# LOC_Os03g55350 – Cucumisin-like serine protease, putative, expressed in Oryza sativa

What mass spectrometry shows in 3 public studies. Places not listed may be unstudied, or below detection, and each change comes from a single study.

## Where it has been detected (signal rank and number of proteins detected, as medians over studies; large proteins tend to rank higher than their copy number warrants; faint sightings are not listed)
shoot	#1600 of 4300 (1 study)
anther	#1000 of 1600 (1 study)
shoot (Oryza sativa with Rhizoctonia solani)	#1800 of 4300 (1 study)
leaf (Oryza sativa with Magnaporthe oryzae)	#1500 of 2300 (1 study)